== RAB5A (Uncharacterized protein), Gallus gallus ==

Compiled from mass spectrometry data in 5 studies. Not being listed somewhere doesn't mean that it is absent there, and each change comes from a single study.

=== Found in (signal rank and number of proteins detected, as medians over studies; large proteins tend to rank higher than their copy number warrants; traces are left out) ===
  chondrogenic micromass culture — #200 of 5900 (1 study)
  brain — #200 of 6300 (1 study)
  midbrain — #1300 of 5800 (1 study)
  liver — #3200 of 5300 (1 study)
  DT40 cells — #4100 of 6100 (1 study)